**Membrane progestin receptor delta (Paqr6) in Mus musculus**

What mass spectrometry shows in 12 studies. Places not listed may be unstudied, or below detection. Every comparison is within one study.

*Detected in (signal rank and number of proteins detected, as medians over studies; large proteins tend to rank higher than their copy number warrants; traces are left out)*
  oocytes  #1900 of 3600 (2 studies, 1700 to 2100)
  MII oocytes  #2300 of 5200 (2 studies, 1600 to 3100)
  late 1-cell embryo  #2600 of 5200 (2 studies, 1900 to 3300)
  late 2-cell embryo  #2600 of 5200 (2 studies, 1800 to 3500)
  sciatic nerve  #3800 of 5800 (2 studies, 2900 to 4800)
  dorsal root ganglion  #4600 of 7900 (3 studies, 3400 to 5300)
  hippocampus  #4700 of 6800 (1 study)

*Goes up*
  CMTR1 conditional knockout (Emx1-Cre) vs wild type [hippocampus of 10-week-old male mice]: 1.5× (n=4)
  postnatal day 15 vs day 10 [oocytes isolated from mouse ovaries]: 2.6× (n=6)

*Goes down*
  morula vs 8-cell embryo [mouse oocytes and preimplantation embryos]: 3× (n=3)
  spared nerve injury vs sham surgery, 14 days after [sciatic nerve of 4-week-old male mice]: 2× (n=6)